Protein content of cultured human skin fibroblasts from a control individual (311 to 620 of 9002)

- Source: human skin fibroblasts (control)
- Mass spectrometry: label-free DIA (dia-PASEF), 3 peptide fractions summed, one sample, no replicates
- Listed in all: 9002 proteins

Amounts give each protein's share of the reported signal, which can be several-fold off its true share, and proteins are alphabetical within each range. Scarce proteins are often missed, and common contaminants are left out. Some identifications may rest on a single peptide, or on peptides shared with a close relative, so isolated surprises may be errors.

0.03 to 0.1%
- Short/branched chain specific acyl-CoA dehydrogenase, mitochondrial (ACADSB) [P45954]
- Very long-chain specific acyl-CoA dehydrogenase, mitochondrial (ACADVL) [P49748]
- Acetyl-CoA acetyltransferase, mitochondrial (ACAT1) [P24752]
- Aminoacylase-1 (ACY1) [Q03154]
- Alpha-adducin (ADD1) [P35611]
- Proteasomal ubiquitin receptor ADRM1 (ADRM1) [Q16186]
- Adenosylhomocysteinase (AHCY) [P23526]
- AH receptor-interacting protein (AIP) [O00170]
- Adenylate kinase isoenzyme 1 (AK1) [P00568]
- Annexin A11 (ANXA11) [P50995]
- DNA repair nuclease/redox regulator APEX1 (APEX1) [P27695]
- Rho GDP-dissociation inhibitor 1 (ARHGDIA) [P52565]
- Actin-related protein 2/3 complex subunit 1B (ARPC1B) [O15143]
- Actin-related protein 2/3 complex subunit 3 (ARPC3) [O15145]
- cAMP-regulated phosphoprotein 19 (ARPP19) [P56211]
- Sodium/potassium-transporting ATPase subunit alpha-1 (ATP1A1) [P05023]
- Sarcoplasmic/endoplasmic reticulum calcium ATPase 2 (ATP2A2) [P16615]
- ATP synthase F(0) complex subunit k, mitochondrial (ATP5MK) [Q96IX5]
- ATP synthase peripheral stalk subunit d, mitochondrial (ATP5PD) [O75947]
- ATP synthase peripheral stalk subunit OSCP, mitochondrial (ATP5PO) [P48047]
- V-type proton ATPase subunit G 1 (ATP6V1G1) [O75348]
- Barrier-to-autointegration factor (BANF1) [O75531]
- BH3-interacting domain death agonist (BID) [P55957]
- eIF5-mimic protein 2 (BZW1) [Q7L1Q6]
- Adenylyl cyclase-associated protein 1 (CAP1) [Q01518]
- Catalase (CAT) [P04040]
- Caveolae-associated protein 3 (CAVIN3) [Q969G5]
- Coiled-coil domain-containing protein 124 (CCDC124) [Q96CT7]
- T-complex protein 1 subunit delta (CCT4) [P50991]
- T-complex protein 1 subunit eta (CCT7) [Q99832]
- CD151 antigen (CD151) [P48509]
- Endosialin (CD248) [Q9HCU0]
- Hsp90 co-chaperone Cdc37 (CDC37) [Q16543]
- CDV3 homolog (CDV3) [A0A8I5KX85]
- Cofilin-1 (CFL1) [P23528]
- MICOS complex subunit MIC19 (CHCHD3) [Q9NX63]
- Calcineurin B homologous protein 1 (CHP1) [Q99653]
- Cold-inducible RNA-binding protein (CIRBP) [Q14011]
- Cytoskeleton-associated protein 4 (CKAP4) [Q07065]
- Clathrin light chain B (CLTB) [P09497]
- Clathrin heavy chain 1 (CLTC) [Q00610]
- UMP-CMP kinase (CMPK1) [P30085]
- 2',3'-cyclic-nucleotide 3'-phosphodiesterase (CNP) [P09543]
- Collagen alpha-1(XII) chain (COL12A1) [Q99715]
- Coatomer subunit alpha (COPA) [P53621]
- Coatomer subunit beta' (COPB2) [P35606]
- Coronin-1C (CORO1C) [Q9ULV4]
- Cytochrome c oxidase subunit 5A, mitochondrial (COX5A) [P20674]
- Cytochrome c oxidase subunit 6B1 (COX6B1) [P14854]
- Carnitine O-acetyltransferase (CRAT) [P43155]
- Adapter molecule crk (CRK) [P46108]
- CREB-regulated transcription coactivator 3 (CRTC3) [Q6UUV7]
- Alpha-crystallin B chain (CRYAB) [P02511]
- Cystatin-B (CSTB) [P04080]
- CXXC motif containing zinc binding protein (CZIB) [Q9NWV4]
- D-dopachrome decarboxylase (DDT) [P30046]
- ATP-dependent RNA helicase DDX3X (DDX3X) [O00571]
- Desmin (DES) [P17661]
- Dihydrolipoyllysine-residue acetyltransferase component of pyruvate dehydrogenase complex, mitochondrial (DLAT) [P10515]
- Dihydrolipoyllysine-residue succinyltransferase component of 2-oxoglutarate dehydrogenase complex, mitochondrial (DLST) [P36957]
- Cytoplasmic dynein 1 heavy chain 1 (DYNC1H1) [Q14204]
- Eukaryotic translation elongation factor 1 epsilon-1 (EEF1E1) [O43324]
- EH domain-containing protein 1 (EHD1) [Q9H4M9]
- Eukaryotic translation initiation factor 3 subunit I (EIF3I) [Q13347]
- Eukaryotic translation initiation factor 5A-1 (EIF5A) [P63241]
- ELAV-like protein 1 (ELAVL1) [Q15717]
- Erythrocyte membrane protein band 4.1 like 2 (EPB41L2) [A0A994J5B1]
- Exosome complex component RRP40 (EXOSC3) [Q9NQT5]
- Protein FAM98B (FAM98B) [Q52LJ0]
- rRNA 2'-O-methyltransferase fibrillarin (FBL) [P22087]
- Fibrillin-1 (FBN1) [P35555]
- Fibroblast growth factor 2 (FGF2) [P09038]
- Four and a half LIM domains protein 1 (FHL1) [Q13642]
- Peptidyl-prolyl cis-trans isomerase FKBP3 (FKBP3) [Q00688]
- Peptidyl-prolyl cis-trans isomerase FKBP8 (FKBP8) [Q14318]
- RNA-binding protein FXR1 (FXR1) [A0A8V8TMQ1]
- UAP56-interacting factor (FYTTD1) [Q96QD9]
- Frizzled-7 (FZD7) [O75084]
- 1,4-alpha-glucan-branching enzyme (GBE1) [Q04446]
- Guanine nucleotide-binding protein G(i) subunit alpha-1 (GNAI1) [P63096]
- Guanine nucleotide-binding protein G(i) subunit alpha-2 (GNAI2) [P04899]
- Guanine nucleotide-binding protein G(I)/G(S)/G(T) subunit beta-1 (GNB1) [P62873]
- N-acetylglucosamine-6-sulfatase (GNS) [P15586]
- Aspartate aminotransferase, cytoplasmic (GOT1) [P17174]
- Phospholipid hydroperoxide glutathione peroxidase GPX4 (GPX4) [P36969]
- Histone H1.3 (H1-3) [P16402]
- HLA class I histocompatibility antigen, B alpha chain (HLA-B) [P01889]
- Heterogeneous nuclear ribonucleoprotein D0 (HNRNPD) [Q14103]
- Heterogeneous nuclear ribonucleoprotein H (HNRNPH1) [P31943]
- Heterogeneous nuclear ribonucleoprotein H2 (HNRNPH2) [P55795]
- Heterogeneous nuclear ribonucleoprotein M (HNRNPM) [P52272]
- Heat shock 70 kDa protein 4 (HSPA4) [P34932]
- Basement membrane-specific heparan sulfate proteoglycan core protein (HSPG2) [P98160]
- Interleukin enhancer-binding factor 3 (ILF3) [Q12906]
- Importin-7 (IPO7) [O95373]
- Transcription factor JunD (JUND) [P17535]
- Kinesin-1 heavy chain (KIF5B) [P33176]
- Lamin-B1 (LMNB1) [P20700]
- Leucine-rich repeat-containing protein 47 (LRRC47) [Q8N1G4]
- Leucine-rich repeat-containing protein 59 (LRRC59) [Q96AG4]
- Protein LSM14 homolog B (LSM14B) [Q9BX40]
- Male-enhanced antigen 1 (MEA1) [A0A2R8Y7W8]
- Macrophage migration inhibitory factor (MIF) [P14174]
- Large ribosomal subunit protein mL40 (MRPL40) [Q9NQ50]
- Metallothionein-2 (MT2A) [P02795]
- Unconventional myosin-Ic (MYO1C) [O00159]
- Nucleosome assembly protein 1-like 4 (NAP1L4) [Q99733]
- Neutral cholesterol ester hydrolase 1 (NCEH1) [Q6PIU2]
- NADH dehydrogenase [ubiquinone] iron-sulfur protein 3, mitochondrial (NDUFS3) [O75489]
- Nexilin (NEXN) [Q0ZGT2]
- NAD(P)H dehydrogenase [quinone] 1 (NQO1) [P15559]
- Nucleobindin-1 (NUCB1) [Q02818]
- Nuclear migration protein nudC (NUDC) [Q9Y266]
- Polyadenylate-binding protein 1 (PABPC1) [P11940]
- PALM2-AKAP2 fusion protein (PALM2AKAP2) [Q9Y2D5]
- Programmed cell death protein 5 (PDCD5) [O14737]
- Programmed cell death 6-interacting protein (PDCD6IP) [Q8WUM4]
- PDZ and LIM domain protein 7 (PDLIM7) [Q9NR12]
- 6-phosphogluconate dehydrogenase, decarboxylating (PGD) [P52209]
- Membrane-associated progesterone receptor component 1 (PGRMC1) [O00264]
- Membrane-associated progesterone receptor component 2 (PGRMC2) [O15173]
- Protein phosphatase 1G (PPM1G) [O15355]
- Serine/threonine-protein phosphatase 2A catalytic subunit beta isoform (PPP2CB) [P62714]
- cAMP-dependent protein kinase type II-alpha regulatory subunit (PRKAR2A) [P13861]
- 26S proteasome regulatory subunit 6A (PSMC3) [P17980]
- Proteasome activator complex subunit 2 (PSME2) [Q9UL46]
- Proteasome assembly chaperone 2 (PSMG2) [A0A8V8TP80]
- Prothymosin alpha (PTMA) [P06454]
- Regulator of chromosome condensation (RCC1) [P18754]
- Protein RER1 (RER1) [O15258]
- Ribonuclease inhibitor (RNH1) [P13489]
- Large ribosomal subunit protein uL13 (RPL13A) [P40429]
- Large ribosomal subunit protein eL15 (RPL15) [P61313]
- Large ribosomal subunit protein eL19 (RPL19) [P84098]
- Large ribosomal subunit protein eL27 (RPL27) [P61353]
- Large ribosomal subunit protein uL15 (RPL27A) [P46776]
- Large ribosomal subunit protein eL30 (RPL30) [E5RI99]
- Large ribosomal subunit protein eL36 (RPL36) [Q9Y3U8]
- Large ribosomal subunit protein eL43 (RPL37A) [P61513]
- Large ribosomal subunit protein uL4 (RPL4) [P36578]
- Large ribosomal subunit protein uL18 (RPL5) [P46777]
- Dolichyl-diphosphooligosaccharide--protein glycosyltransferase subunit 1 (RPN1) [P04843]
- Small ribosomal subunit protein uS15 (RPS13) [P62277]
- Small ribosomal subunit protein uS8 (RPS15A) [P62244]
- Small ribosomal subunit protein uS9 (RPS16) [P62249]
- Small ribosomal subunit protein uS10 (RPS20) [P60866]
- Small ribosomal subunit protein eS26 (RPS26) [P62854]
- Small ribosomal subunit protein eS27 (RPS27) [P42677]
- Small ribosomal subunit protein eS28 (RPS28) [P62857]
- Secernin-1 (SCRN1) [Q12765]
- Protein transport protein Sec23A (SEC23A) [Q15436]
- Semaphorin-7A (SEMA7A) [O75326]
- Septin-9 (SEPTIN9) [Q9UHD8]
- SERPINE1 mRNA-binding protein 1 (SERBP1) [Q8NC51]
- Protein SET (SET) [Q01105]
- Splicing factor proline and glutamine rich (SFPQ) [A0A8Q3WMA7]
- Delta-sarcoglycan (SGCD) [Q92629]
- ADP/ATP translocase 3 (SLC25A6) [P12236]
- Proton-coupled zinc antiporter SLC30A1 (SLC30A1) [Q9Y6M5]
- Putative small nuclear ribonucleoprotein G-like protein 15 (SNRPGP15/SNRPG) [A8MWD9]
- Sorting nexin-1 (SNX1) [Q13596]
- Superoxide dismutase [Cu-Zn] (SOD1) [P00441]
- Spectrin beta chain, non-erythrocytic 1 (SPTBN1) [Q01082]
- Serine/arginine-rich splicing factor 4 (SRSF4) [Q08170]
- Tubulin-folding cofactor B (TBCB) [Q99426]
- Thrombospondin-1 (THBS1) [P07996]
- Talin-2 (TLN2) [Q9Y4G6]
- Thioredoxin-related transmembrane protein 2 (TMX2) [Q9Y320]
- Protein disulfide-isomerase TMX3 (TMX3) [Q96JJ7]
- Tumor protein D54 (TPD52L2) [O43399]
- Tropomyosin beta chain (TPM2) [P07951]
- Tripeptidyl-peptidase 2 (TPP2) [P29144]
- Tubulin alpha-1B chain (TUBA1B) [P68363]
- Tubulin beta-6 chain (TUBB6) [Q9BUF5]
- Thioredoxin domain-containing protein 5 (TXNDC5) [Q8NBS9]
- Ubiquitin-like modifier-activating enzyme 1 (UBA1) [P22314]
- NEDD8-conjugating enzyme Ubc12 (UBE2M) [P61081]
- UBX domain-containing protein 1 (UBXN1) [Q04323]
- Protein unc-119 homolog B (UNC119B) [A6NIH7]
- Valine--tRNA ligase (VARS1) [P26640]
- Synaptic vesicle membrane protein VAT-1 homolog (VAT1) [Q99536]
- Prefoldin subunit 3 (VBP1) [P61758]
- X-ray repair cross-complementing protein 6 (XRCC6) [P12956]
- 14-3-3 protein theta (YWHAQ) [P27348]

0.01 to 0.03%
- ATP-citrate synthase (ACLY) [P53396]
- Acireductone dioxygenase (ADI1) [Q9BV57]
- 2-aminoethanethiol dioxygenase (ADO) [A0AA34QVG9]
- Protein AHNAK2 (AHNAK2) [Q8IVF2]
- Aldo-keto reductase family 1 member A1 (AKR1A1) [P14550]
- AP-2 complex subunit alpha-1 (AP2A1) [O95782]
- ADP-ribosylation factor-like protein 3 (ARL3) [P36405]
- ATP synthase F(1) complex subunit delta, mitochondrial (ATP5F1D) [P30049]
- ATPase inhibitor, mitochondrial (ATP5IF1) [Q9UII2]
- ATP synthase F(0) complex subunit e, mitochondrial (ATP5ME) [P56385]
- V-type proton ATPase catalytic subunit A (ATP6V1A) [P38606]
- V-type proton ATPase subunit B, brain isoform (ATP6V1B2) [P21281]
- BolA-like protein 2 (BOLA2) [Q9H3K6]
- Calmodulin-1 (CALM1/CALM2/CALM3) [P0DP23]
- Caprin-1 (CAPRIN1) [Q14444]
- Cysteine--tRNA ligase, cytoplasmic (CARS1) [P49589]
- T-complex protein 1 subunit beta (CCT2) [P78371]
- CD109 antigen (CD109) [Q6YHK3]
- Clathrin light chain A (CLTA) [P09496]
- Plasma membrane ascorbate-dependent reductase CYBRD1 (CYBRD1) [Q53TN4]
- Death-associated protein 1 (DAP) [P51397]
- Dynactin subunit 1 (DCTN1) [A0A7P0Z4C3]
- Probable ATP-dependent RNA helicase DDX17 (DDX17) [Q92841]
- Protein DEK (DEK) [P35659]
- Protein Dr1 (DR1) [Q01658]
- Developmentally-regulated GTP-binding protein 1 (DRG1) [Q9Y295]
- Thymidylate kinase (DTYMK) [P23919]
- Extracellular matrix protein 1 (ECM1) [Q16610]
- Early endosome antigen 1 (EEA1) [Q15075]
- 116 kDa U5 small nuclear ribonucleoprotein component (EFTUD2) [Q15029]
- Eukaryotic translation initiation factor 3 subunit B (EIF3B) [P55884]
- Elongin-B (ELOB) [Q15370]
- Emerin (EMD) [P50402]
- Bifunctional glutamate/proline--tRNA ligase (EPRS1) [P07814]
- Extended synaptotagmin-1 (ESYT1) [Q9BSJ8]
- Protein FAM177A1 (FAM177A1) [Q8N128]
- FERM, ARHGEF and pleckstrin domain-containing protein 1 (FARP1) [Q9Y4F1]
- Far upstream element-binding protein 3 (FUBP3) [Q96I24]
- Glycine--tRNA ligase (GARS1) [P41250]
- Glutamine--fructose-6-phosphate aminotransferase [isomerizing] 1 (GFPT1) [Q06210]
- Glutaminase kidney isoform, mitochondrial (GLS) [O94925]
- Guanine nucleotide-binding protein G(I)/G(S)/G(T) subunit beta-2 (GNB2) [P62879]
- Glypican-1 (GPC1) [P35052]
- Eukaryotic peptide chain release factor GTP-binding subunit ERF3A (GSPT1) [P15170]
- Glutathione S-transferase omega-1 (GSTO1) [P78417]
- Histone H1.2 (H1-2) [P16403]
- Histone H1.5 (H1-5) [P16401]
- Histone H2A.Z (H2AZ1/H2AZ2) [P0C0S5]
- Histidine--tRNA ligase, cytoplasmic (HARS1) [P12081]
- Adenosine 5'-monophosphoramidase HINT1 (HINT1) [P49773]
- High mobility group protein B1 (HMGB1) [P09429]
- 60 kDa heat shock protein, mitochondrial (HSPD1) [P10809]
- 10 kDa heat shock protein, mitochondrial (HSPE1) [P61604]
- Hypoxia up-regulated protein 1 (HYOU1) [Q9Y4L1]
- Isocitrate dehydrogenase [NADP], mitochondrial (IDH2) [P48735]
- Insulin-like growth factor 2 mRNA-binding protein 1 (IGF2BP1) [Q9NZI8]
- Scaffold protein ILK (ILK) [Q13418]
- Ubiquitin-like protein ISG15 (ISG15) [P05161]
- Karyopherin subunit alpha 1 (KPNA1) [C9JYI4]
- Serine beta-lactamase-like protein LACTB, mitochondrial (LACTB) [P83111]
- LIM and SH3 domain protein 1 (LASP1) [Q14847]
- Lysozyme C (LYZ) [P61626]
- Cation-dependent mannose-6-phosphate receptor (M6PR) [P20645]
- Mesencephalic astrocyte-derived neurotrophic factor (MANF) [P55145]
- Methionine adenosyltransferase 2 subunit beta (MAT2B) [Q9NZL9]
- Malate dehydrogenase, mitochondrial (MDH2) [P40926]
- Myoferlin (MYOF) [Q9NZM1]
- NADH dehydrogenase [ubiquinone] iron-sulfur protein 8, mitochondrial (NDUFS8) [O00217]
- Serine/threonine-protein kinase Nek7 (NEK7) [Q8TDX7]
- NF-kappa-B inhibitor beta (NFKBIB) [Q15653]
- Nuclear ubiquitous casein and cyclin-dependent kinase substrate 1 (NUCKS1) [Q9H1E3]
- Prolyl 4-hydroxylase subunit alpha-1 (P4HA1) [P13674]
- Protein mono-ADP-ribosyltransferase PARP9 (PARP9) [Q8IXQ6]
- Pre-B-cell leukemia transcription factor 1 (PBX1) [P40424]
- Protein disulfide-isomerase (PDIA4) [A0A499FI48]
- PDZ and LIM domain protein 2 (PDLIM2) [Q96JY6]
- Xaa-Pro dipeptidase (PEPD) [P12955]
- D-3-phosphoglycerate dehydrogenase (PHGDH) [O43175]
- Serine/threonine-protein phosphatase (PPP1CB) [A0A8V8TRH9]
- 26S proteasome regulatory subunit 10B (PSMC6) [A0A087X2I1]
- 26S proteasome non-ATPase regulatory subunit 6 (PSMD6) [Q15008]
- Proteasome activator complex subunit 1 (PSME1) [Q06323]
- Dihydropteridine reductase (QDPR) [P09417]
- Ras-related C3 botulinum toxin substrate 1 (RAC1) [P63000]
- UV excision repair protein RAD23 homolog A (RAD23A) [P54725]
- Ran-specific GTPase-activating protein (RANBP1) [P43487]
- RNA-binding motif protein, X chromosome (RBMX) [P38159]
- Large ribosomal subunit protein eL34 (RPL34) [P49207]
- Large ribosomal subunit protein P2 (RPLP2) [P05387]
- Small ribosomal subunit protein uS14 (RPS29) [P62273]
- RNA-splicing ligase RtcB homolog (RTCB) [Q9Y3I0]
- RuvB-like 1 (RUVBL1) [Q9Y265]
- Protein S100-A11 (S100A11) [P31949]
- Ribosome maturation protein SBDS (SBDS) [Q9Y3A5]
- Protein transport protein Sec61 subunit beta (SEC61B) [P60468]
- Septin-11 (SEPTIN11) [Q9NVA2]
- Splicing factor 3B subunit 6 (SF3B6) [Q9Y3B4]
- SNARE-associated protein Snapin (SNAPIN) [O95295]
- Sorting nexin-3 (SNX3) [O60493]
- Superoxide dismutase [Mn], mitochondrial (SOD2) [P04179]
- Kinetochore protein Spc24 (SPC24) [Q8NBT2]
- Serine palmitoyltransferase 1 (SPTLC1) [O15269]
- Serine racemase (SRR) [Q9GZT4]
- Serine/arginine-rich splicing factor 6 (SRSF6) [Q13247]
- Serine/arginine-rich splicing factor 7 (SRSF7) [Q16629]
- Stress-induced-phosphoprotein 1 (STIP1) [P31948]
- Activated RNA polymerase II transcriptional coactivator p15 (SUB1) [P53999]
- Succinate--CoA ligase [GDP-forming] subunit beta, mitochondrial (SUCLG2) [Q96I99]
- Small ubiquitin-related modifier 2 (SUMO2) [P61956]
- Tax1-binding protein 3 (TAX1BP3) [O14907]
- Thiamine-triphosphatase (THTPA) [Q9BU02]
- Thy-1 membrane glycoprotein (THY1) [P04216]
- Transmembrane emp24 domain-containing protein 10 (TMED10) [P49755]
- Tenascin (TNC) [P24821]
- Thyroid receptor-interacting protein 6 (TRIP6) [Q15654]
- U5 small nuclear ribonucleoprotein TSSC4 (TSSC4) [Q9Y5U2]
- Tetratricopeptide repeat protein 1 (TTC1) [Q99614]
- Tubulin beta-3 chain (TUBB3) [Q13509]
- Twinfilin-1 (TWF1) [Q12792]
- Ubiquitin-like modifier-activating enzyme 7 (UBA7) [P41226]
- SUMO-conjugating enzyme UBC9 (UBE2I) [P63279]
- Ubiquitin-conjugating enzyme E2 variant 1 (UBE2V1) [Q13404]
- Ubiquitin carboxyl-terminal hydrolase isozyme L1 (UCHL1) [P09936]
- Vacuolar protein sorting-associated protein VTA1 homolog (VTA1) [Q9NP79]
- Protein YIPF5 (YIPF5) [Q969M3]
- 14-3-3 protein epsilon (YWHAE) [P62258]